Protein abundance in wild-type Escherichia coli BW25113 whole cells (1 to 281 of 1691)

This is the total proteome of the Escherichia coli K-12 laboratory strain BW25113, grown in culture and analysed without fractionation. It serves as the wild-type reference for a study of the four ABC-F ATPases of E. coli (EttA, Uup, YheS and YbiT), which act on the ribosome during translation.

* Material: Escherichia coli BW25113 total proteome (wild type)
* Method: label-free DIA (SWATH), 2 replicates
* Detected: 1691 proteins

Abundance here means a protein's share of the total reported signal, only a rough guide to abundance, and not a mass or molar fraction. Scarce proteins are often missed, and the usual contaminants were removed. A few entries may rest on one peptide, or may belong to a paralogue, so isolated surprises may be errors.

| gene | protein | amount (%) |
| --- | --- | --- |
| tufA/tufB | Elongation factor Tu 1 | 5.1 |
| rplL | Large ribosomal subunit protein bL12 | 2.7 |
| acpP | Acyl carrier protein | 2.3 |
| rplU | Large ribosomal subunit protein bL21 | 1.7 |
| rpsJ | Small ribosomal subunit protein uS10 | 1.6 |
| rplA | Large ribosomal subunit protein uL1 | 1.5 |
| rpsA | Small ribosomal subunit protein bS1 | 1.5 |
| ompA | Outer membrane protein A | 1.4 |
| cspC | Cold shock-like protein CspC | 1.3 |
| rplJ | Large ribosomal subunit protein uL10 | 1.3 |
| gapA | Glyceraldehyde-3-phosphate dehydrogenase A | 1.2 |
| tnaA | Tryptophanase | 1.2 |
| rplX | Large ribosomal subunit protein uL24 | 1.2 |
| rpsO | Small ribosomal subunit protein uS15 | 1.1 |
| rplV | Large ribosomal subunit protein uL22 | 1 |
| ompC | Outer membrane porin C | 0.97 |
| rplC | Large ribosomal subunit protein uL3 | 0.95 |
| rpsE | Small ribosomal subunit protein uS5 | 0.94 |
| hupA | DNA-binding protein HU-alpha | 0.94 |
| rplI | Large ribosomal subunit protein bL9 | 0.93 |
| rpsU | Small ribosomal subunit protein bS21 | 0.92 |
| rplE | Large ribosomal subunit protein uL5 | 0.91 |
| rplK | Large ribosomal subunit protein uL11 | 0.9 |
| rplF | Large ribosomal subunit protein uL6 | 0.87 |
| rpsC | Small ribosomal subunit protein uS3 | 0.87 |
| rplQ | Large ribosomal subunit protein bL17 | 0.86 |
| rplD | Large ribosomal subunit protein uL4 | 0.81 |
| rpsQ | Small ribosomal subunit protein uS17 | 0.8 |
| tsf | Elongation factor Ts | 0.78 |
| groEL | Chaperonin GroEL | 0.78 |
| rpsT | Small ribosomal subunit protein bS20 | 0.77 |
| tig | Trigger factor | 0.74 |
| rpsL | Small ribosomal subunit protein uS12 | 0.72 |
| rpsD | Small ribosomal subunit protein uS4 | 0.71 |
| rplB | Large ribosomal subunit protein uL2 | 0.69 |
| rplO | Large ribosomal subunit protein uL15 | 0.68 |
| rpsB | Small ribosomal subunit protein uS2 | 0.68 |
| fusA | Elongation factor G | 0.67 |
| rpsG | Small ribosomal subunit protein uS7 | 0.62 |
| rpsK | Small ribosomal subunit protein uS11 | 0.61 |
| rplN | Large ribosomal subunit protein uL14 | 0.6 |
| rpmD | Large ribosomal subunit protein uL30 | 0.59 |
| rplT | Large ribosomal subunit protein bL20 | 0.58 |
| rplS | Large ribosomal subunit protein bL19 | 0.56 |
| rpsI | Small ribosomal subunit protein uS9 | 0.56 |
| rpmG | Large ribosomal subunit protein bL33 | 0.55 |
| ahpC | Alkyl hydroperoxide reductase C | 0.54 |
| aceE | Pyruvate dehydrogenase E1 component | 0.54 |
| rpsN | Small ribosomal subunit protein uS14 | 0.54 |
| groES | Co-chaperonin GroES | 0.53 |
| cspE | Cold shock-like protein CspE | 0.53 |
| rpsF | Small ribosomal subunit protein bS6 | 0.53 |
| rplY | Large ribosomal subunit protein bL25 | 0.51 |
| rpsR | Small ribosomal subunit protein bS18 | 0.5 |
| ridA | 2-iminobutanoate/2-iminopropanoate deaminase | 0.49 |
| rpsS | Small ribosomal subunit protein uS19 | 0.48 |
| rpsH | Small ribosomal subunit protein uS8 | 0.46 |
| rpsM | Small ribosomal subunit protein uS13 | 0.45 |
| mdh | Malate dehydrogenase | 0.44 |
| rplP | Large ribosomal subunit protein uL16 | 0.44 |
| fabA | 3-hydroxydecanoyl-[acyl-carrier-protein] dehydratase | 0.44 |
| rpsP | Small ribosomal subunit protein bS16 | 0.44 |
| atpA | ATP synthase subunit alpha | 0.44 |
| fabB | 3-oxoacyl-[acyl-carrier-protein] synthase 1 | 0.43 |
| rpmA | Large ribosomal subunit protein bL27 | 0.43 |
| rplM | Large ribosomal subunit protein uL13 | 0.42 |
| rpmB | Large ribosomal subunit protein bL28 | 0.41 |
| eno | Enolase | 0.39 |
| hns | DNA-binding protein H-NS | 0.39 |
| icd | Isocitrate dehydrogenase [NADP] | 0.37 |
| ppa | Inorganic pyrophosphatase | 0.35 |
| rpoA | DNA-directed RNA polymerase subunit alpha | 0.35 |
| rpmC | Large ribosomal subunit protein uL29 | 0.35 |
| dnaK | Chaperone protein DnaK | 0.34 |
| tpx | Thiol peroxidase | 0.33 |
| aceA | Isocitrate lyase | 0.33 |
| gnd | 6-phosphogluconate dehydrogenase, decarboxylating | 0.32 |
| rpmE | Large ribosomal subunit protein bL31 | 0.32 |
| sucB | Dihydrolipoyllysine-residue succinyltransferase component of 2-oxoglutarate dehydrogenase complex | 0.32 |
| hupB | DNA-binding protein HU-beta | 0.32 |
| aceF | Dihydrolipoyllysine-residue acetyltransferase component of pyruvate dehydrogenase complex | 0.31 |
| pgk | Phosphoglycerate kinase | 0.31 |
| lpdA | Dihydrolipoyl dehydrogenase | 0.3 |
| sodB | Superoxide dismutase [Fe] | 0.3 |
| rpoB | DNA-directed RNA polymerase subunit beta | 0.3 |
| adk | Adenylate kinase | 0.3 |
| talB | Transaldolase B | 0.29 |
| fabI | Enoyl-[acyl-carrier-protein] reductase [NADH] FabI | 0.29 |
| atpD | ATP synthase subunit beta | 0.28 |
| pflB | Formate acetyltransferase 1 | 0.27 |
| fbaA | Fructose-bisphosphate aldolase class 2 | 0.26 |
| gatZ | D-tagatose-1,6-bisphosphate aldolase subunit GatZ | 0.26 |
| acnB | Aconitate hydratase B | 0.25 |
| glpK | Glycerol kinase | 0.25 |
| rplR | Large ribosomal subunit protein uL18 | 0.24 |
| gpmA | 2,3-bisphosphoglycerate-dependent phosphoglycerate mutase | 0.23 |
| fabG | 3-oxoacyl-[acyl-carrier-protein] reductase FabG | 0.23 |
| treB | PTS system trehalose-specific EIIBC component | 0.21 |
| rpmI | Large ribosomal subunit protein bL35 | 0.21 |
| dksA | RNA polymerase-binding transcription factor DksA | 0.2 |
| gatY | D-tagatose-1,6-bisphosphate aldolase subunit GatY | 0.2 |
| infB | Translation initiation factor IF-2 | 0.2 |
| sucD | Succinate--CoA ligase [ADP-forming] subunit alpha | 0.2 |
| tktA | Transketolase 1 | 0.2 |
| pykF | Pyruvate kinase I | 0.19 |
| sucC | Succinate--CoA ligase [ADP-forming] subunit beta | 0.19 |
| gltA | Citrate synthase | 0.19 |
| yajC | Sec translocon accessory complex subunit YajC | 0.18 |
| lysS/lysU | Lysine--tRNA ligase | 0.18 |
| grcA | Autonomous glycyl radical cofactor | 0.18 |
| dapD | 2,3,4,5-tetrahydropyridine-2,6-dicarboxylate N-succinyltransferase | 0.17 |
| ndk | Nucleoside diphosphate kinase | 0.17 |
| rpoC | DNA-directed RNA polymerase subunit beta' | 0.16 |
| sdhB | Succinate dehydrogenase iron-sulfur subunit | 0.16 |
| ompX | Outer membrane protein X | 0.16 |
| secB | Protein-export protein SecB | 0.15 |
| aldA | Lactaldehyde dehydrogenase | 0.15 |
| pnp | Polyribonucleotide nucleotidyltransferase | 0.15 |
| prs | Ribose-phosphate pyrophosphokinase | 0.14 |
| pheT | Phenylalanine--tRNA ligase beta subunit | 0.14 |
| upp | Uracil phosphoribosyltransferase | 0.14 |
| fumA | Fumarate hydratase class I, aerobic | 0.14 |
| purA | Adenylosuccinate synthetase | 0.14 |
| rpmF | Large ribosomal subunit protein bL32 | 0.14 |
| gatB | PTS system galactitol-specific EIIB component | 0.14 |
| pckA | Phosphoenolpyruvate carboxykinase (ATP) | 0.14 |
| aspA | Aspartate ammonia-lyase | 0.13 |
| sucA | 2-oxoglutarate dehydrogenase E1 component | 0.13 |
| ompF | Outer membrane porin F | 0.13 |
| fis | DNA-binding protein Fis | 0.13 |
| gatA | PTS system galactitol-specific EIIA component | 0.13 |
| oppA | Periplasmic oligopeptide-binding protein OppA | 0.13 |
| trxA | Thioredoxin 1 | 0.13 |
| ptsH | Phosphocarrier protein HPr | 0.13 |
| nanA | N-acetylneuraminate lyase | 0.13 |
| frr | Ribosome-recycling factor | 0.12 |
| iscS | Cysteine desulfurase IscS | 0.12 |
| crr | PTS system glucose-specific EIIA component | 0.12 |
| fkpA | FKBP-type peptidyl-prolyl cis-trans isomerase FkpA | 0.12 |
| htpG | Chaperone protein HtpG | 0.12 |
| rplW | Large ribosomal subunit protein uL23 | 0.12 |
| rpmJ | Large ribosomal subunit protein bL36A | 0.12 |
| slyB | Outer membrane lipoprotein SlyB | 0.12 |
| slyD | FKBP-type peptidyl-prolyl cis-trans isomerase SlyD | 0.12 |
| pykA | Pyruvate kinase II | 0.12 |
| cysK | Cysteine synthase A | 0.12 |
| asnS | Asparagine--tRNA ligase | 0.11 |
| fabZ | 3-hydroxyacyl-[acyl-carrier-protein] dehydratase FabZ | 0.11 |
| skp | Chaperone protein Skp | 0.11 |
| gcvH | Glycine cleavage system H protein | 0.11 |
| mglB | D-galactose/methyl-galactoside binding periplasmic protein MglB | 0.11 |
| guaA | GMP synthase [glutamine-hydrolyzing] | 0.11 |
| glpD | Aerobic glycerol-3-phosphate dehydrogenase | 0.11 |
| accB | Biotin carboxyl carrier protein of acetyl-CoA carboxylase | 0.11 |
| ackA | Acetate kinase | 0.11 |
| minD | Septum site-determining protein MinD | 0.11 |
| gpt | Xanthine-guanine phosphoribosyltransferase | 0.11 |
| pfkA | ATP-dependent 6-phosphofructokinase isozyme 1 | 0.11 |
| glyA | Serine hydroxymethyltransferase | 0.11 |
| nusG | Transcription termination/antitermination protein NusG | 0.11 |
| grpE | Protein GrpE | 0.1 |
| pyrG | CTP synthase | 0.1 |
| deoD | Purine nucleoside phosphorylase DeoD-type | 0.1 |
| ihfA | Integration host factor subunit alpha | 0.1 |
| tabA | Toxin-antitoxin biofilm protein TabA | 0.1 |
| fabF | 3-oxoacyl-[acyl-carrier-protein] synthase 2 | 0.1 |
| rho | Transcription termination factor Rho | 0.099 |
| bcp | Peroxiredoxin Bcp | 0.099 |
| infC | Translation initiation factor IF-3 | 0.098 |
| rbsB | Ribose import binding protein RbsB | 0.098 |
| crp | DNA-binding transcriptional dual regulator CRP | 0.098 |
| atpH | ATP synthase subunit delta | 0.096 |
| iscU | Iron-sulfur cluster assembly scaffold protein IscU | 0.095 |
| tpiA | Triosephosphate isomerase | 0.094 |
| nusA | Transcription termination/antitermination protein NusA | 0.092 |
| hslU | ATP-dependent protease ATPase subunit HslU | 0.092 |
| maeB | NADP-dependent malic enzyme | 0.092 |
| aspS | Aspartate--tRNA ligase | 0.091 |
| efp | Elongation factor P | 0.091 |
| cydA | Cytochrome bd-I ubiquinol oxidase subunit 1 | 0.09 |
| rpoZ | DNA-directed RNA polymerase subunit omega | 0.09 |
| adhE | Bifunctional aldehyde-alcohol dehydrogenase AdhE | 0.09 |
| atpF | ATP synthase subunit b | 0.089 |
| fruK | 1-phosphofructokinase | 0.089 |
| recA | Protein RecA | 0.088 |
| rpiA | Ribose-5-phosphate isomerase A | 0.088 |
| galU | UTP--glucose-1-phosphate uridylyltransferase | 0.087 |
| uspA | Universal stress protein A | 0.085 |
| rpmH | Large ribosomal subunit protein bL34 | 0.085 |
| nuoC | NADH-quinone oxidoreductase subunit C/D | 0.085 |
| manX | PTS system mannose-specific EIIAB component | 0.084 |
| treC | Trehalose-6-phosphate hydrolase | 0.083 |
| udp | Uridine phosphorylase | 0.082 |
| accA | Acetyl-coenzyme A carboxylase carboxyl transferase subunit alpha | 0.082 |
| pta | Phosphate acetyltransferase | 0.081 |
| sodA | Superoxide dismutase [Mn] | 0.081 |
| sdhA | Succinate dehydrogenase flavoprotein subunit | 0.081 |
| rfbB | dTDP-glucose 4,6-dehydratase 1 | 0.081 |
| nuoG | NADH-quinone oxidoreductase subunit G | 0.081 |
| infA | Translation initiation factor IF-1 | 0.081 |
| aspC | Aspartate aminotransferase | 0.081 |
| sdaC | Serine transporter SdaC | 0.08 |
| bipA | Large ribosomal subunit assembly factor BipA | 0.08 |
| guaB | Inosine-5'-monophosphate dehydrogenase | 0.079 |
| malM | Maltose operon periplasmic protein | 0.079 |
| ppsA | Phosphoenolpyruvate synthase | 0.078 |
| lldD | L-lactate dehydrogenase | 0.076 |
| ettA | Energy-dependent translational throttle protein EttA | 0.076 |
| gyrA | DNA gyrase subunit A | 0.075 |
| carB | Carbamoyl phosphate synthase large chain | 0.075 |
| pheS | Phenylalanine--tRNA ligase alpha subunit | 0.075 |
| mreB | Cell shape-determining protein MreB | 0.074 |
| glyS | Glycine--tRNA ligase beta subunit | 0.074 |
| hemL | Glutamate-1-semialdehyde 2,1-aminomutase | 0.074 |
| serS | Serine--tRNA ligase | 0.072 |
| eda | KHG/KDPG aldolase | 0.072 |
| erpA | Iron-sulfur cluster insertion protein ErpA | 0.071 |
| grxD | Glutaredoxin 4 | 0.071 |
| gmhA | Phosphoheptose isomerase | 0.071 |
| ftsI | Peptidoglycan D,D-transpeptidase FtsI | 0.071 |
| pepD | Cytosol non-specific dipeptidase | 0.071 |
| accC | Biotin carboxylase | 0.071 |
| accD | Acetyl-coenzyme A carboxylase carboxyl transferase subunit beta | 0.07 |
| murA | UDP-N-acetylglucosamine 1-carboxyvinyltransferase | 0.069 |
| glyQ | Glycine--tRNA ligase alpha subunit | 0.068 |
| greA | Transcription elongation factor GreA | 0.068 |
| ftsZ | Cell division protein FtsZ | 0.068 |
| thrS | Threonine--tRNA ligase | 0.067 |
| rfbA | Glucose-1-phosphate thymidylyltransferase 1 | 0.067 |
| proS | Proline--tRNA ligase | 0.066 |
| cyoA | Cytochrome bo(3) ubiquinol oxidase subunit 2 | 0.066 |
| ychF | Ribosome-binding ATPase YchF | 0.066 |
| trxB | Thioredoxin reductase | 0.066 |
| metK | S-adenosylmethionine synthase | 0.065 |
| alaS | Alanine--tRNA ligase | 0.065 |
| pal | Peptidoglycan-associated lipoprotein | 0.065 |
| valS | Valine--tRNA ligase | 0.065 |
| gatD | Galactitol 1-phosphate 5-dehydrogenase | 0.065 |
| nuoB | NADH-quinone oxidoreductase subunit B | 0.065 |
| zapB | Cell division protein ZapB | 0.063 |
| clpX | ATP-dependent Clp protease ATP-binding subunit ClpX | 0.063 |
| stpA | DNA-binding protein StpA | 0.063 |
| arcA | Aerobic respiration control protein ArcA | 0.062 |
| ileS | Isoleucine--tRNA ligase | 0.062 |
| pgi | Glucose-6-phosphate isomerase | 0.062 |
| hldD | ADP-L-glycero-D-manno-heptose-6-epimerase | 0.062 |
| kdsA | 2-dehydro-3-deoxyphosphooctonate aldolase | 0.062 |
| eco | Ecotin | 0.061 |
| maoP | Macrodomain Ori protein | 0.061 |
| atpG | ATP synthase gamma chain | 0.06 |
| gltX | Glutamate--tRNA ligase | 0.06 |
| malE | Maltose/maltodextrin-binding periplasmic protein | 0.06 |
| purB | Adenylosuccinate lyase | 0.06 |
| leuS | Leucine--tRNA ligase | 0.06 |
| nagE | PTS system N-acetylglucosamine-specific EIICBA component | 0.06 |
| borD | Prophage lipoprotein Bor homolog | 0.059 |
| yebC | Probable transcriptional regulatory protein YebC | 0.059 |
| prfB | Peptide chain release factor RF2 | 0.059 |
| ppiB | Peptidyl-prolyl cis-trans isomerase B | 0.057 |
| glpQ | Glycerophosphodiester phosphodiesterase, periplasmic | 0.057 |
| glnA | Glutamine synthetase | 0.057 |
| carA | Carbamoyl phosphate synthase small chain | 0.057 |
| miaB | tRNA-2-methylthio-N(6)-dimethylallyladenosine synthase | 0.057 |
| hemX | Protein HemX | 0.056 |
| gpmI | 2,3-bisphosphoglycerate-independent phosphoglycerate mutase | 0.056 |
| proX | Glycine betaine/proline betaine-binding periplasmic protein | 0.056 |
| fabD | Malonyl CoA-acyl carrier protein transacylase | 0.056 |
| cyoB | Cytochrome bo(3) ubiquinol oxidase subunit 1 | 0.056 |
| cspG/cspA | Cold shock-like protein CspG | 0.055 |
| dapA | 4-hydroxy-tetrahydrodipicolinate synthase | 0.055 |
| nuoF | NADH-quinone oxidoreductase subunit F | 0.055 |
| ydgH | Protein YdgH | 0.054 |
| atpC | ATP synthase epsilon chain | 0.054 |
| kbl | 2-amino-3-ketobutyrate coenzyme A ligase | 0.054 |
| pyrH | Uridylate kinase | 0.054 |
| tsx | Nucleoside-specific channel-forming protein Tsx | 0.054 |
| putA | Bifunctional protein PutA | 0.053 |
| fklB | FKBP-type 22 kDa peptidyl-prolyl cis-trans isomerase | 0.053 |
| btsT | Pyruvate/proton symporter BtsT | 0.052 |
| sdaB | L-serine dehydratase 2 | 0.052 |
| acrA | Multidrug efflux pump subunit AcrA | 0.052 |

The most abundant proteins belong to the translation machinery: elongation factors Tu, Ts and G, many ribosomal proteins and trigger factor. Acyl carrier protein, the outer membrane proteins OmpA and OmpC, glyceraldehyde-3-phosphate dehydrogenase and the GroEL/GroES chaperonin are also near the top, as expected for growing E. coli.